**Nfatc2ip (NFATC2-interacting protein) in Rattus norvegicus**

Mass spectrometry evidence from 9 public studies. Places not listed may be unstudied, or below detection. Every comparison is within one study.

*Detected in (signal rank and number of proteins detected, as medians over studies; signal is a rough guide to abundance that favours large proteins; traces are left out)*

PC12 cells | #1400 of 3900 (1 study)
testis | #1900 of 4200 (2 studies, 1500 to 2400)
cerebellum molecular layer | #2200 of 5100 (1 study)
spermatocytes | #2600 of 4300 (1 study)
spermatids | #2600 of 4200 (1 study)
cerebellar white matter | #2800 of 4900 (1 study)
cultured neuronal cells | #3500 of 6300 (1 study)
Sertoli cells | #3000 of 4400 (1 study)
INS-1E cells | #5700 of 10000 (1 study)

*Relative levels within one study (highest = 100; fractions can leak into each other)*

testis 100, lung 20, kidney 19

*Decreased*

3 days of differentiation vs undifferentiated myoblasts [membrane-enriched fraction of rat L6 myoblast cell line differentiated into myotubes]: 1.3x (n=3)
7-day myotubes vs undifferentiated myoblasts [membrane-enriched fraction of rat L6 myoblast cell line differentiated into myotubes]: 1.4x (n=3)
3 h after oleic acid vs before treatment [lung tissue of rats]: 1.6x (n=3)
6 h after oleic acid vs before treatment [lung tissue of rats]: 1.7x (n=3)

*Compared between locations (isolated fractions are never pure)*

testis vs liver, both fresh frozen [Rattus norvegicus]: quantified only in testis frozen (n=4)
testis vs kidney [Rattus norvegicus]: 5.4x higher (n=4)